## Mus musculus Chrnb1 Acetylcholine receptor subunit beta [P09690]

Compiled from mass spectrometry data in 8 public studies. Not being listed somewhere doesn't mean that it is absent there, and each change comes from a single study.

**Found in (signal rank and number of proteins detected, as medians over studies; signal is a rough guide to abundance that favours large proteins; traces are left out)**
C2C12 myotubes: #1600 of 5300 (2 studies, 1100 to 2200)
muscle stem cells: #2100 of 6900 (1 study)
primary myoblasts: #2700 of 5000 (2 studies)

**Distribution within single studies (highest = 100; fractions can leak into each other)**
fractions of 4T1 cells: motile vesicles 100, blebbisomes 27, large extracellular vesicles 6, small extracellular vesicles 3

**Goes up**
6-AN/Cys@ZIF-8 (24 h) vs untreated, in mouse Hepa1-6 hepatoma cells: 1.8× (n=4)
ERK inhibitor (24 h) vs DMSO, in primary myoblasts isolated from mouse gastrocnemius muscle and expanded in culture: 1.8× (n=3)
CAG-TFAM overexpression vs control, in skeletal muscle of C57BL/6N mice: 2.4× (n=4)

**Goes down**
sorafenib vs DMSO, in C2C12 mouse myotubes: 2.2× (n=3)

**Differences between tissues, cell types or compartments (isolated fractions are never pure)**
MoVes vs small EVs, in extracellular vesicles from mouse 4T1 breast cancer cells: 35× higher (n=3)
MoVes vs large EVs, in extracellular vesicles from mouse 4T1 breast cancer cells: 16× higher (n=3)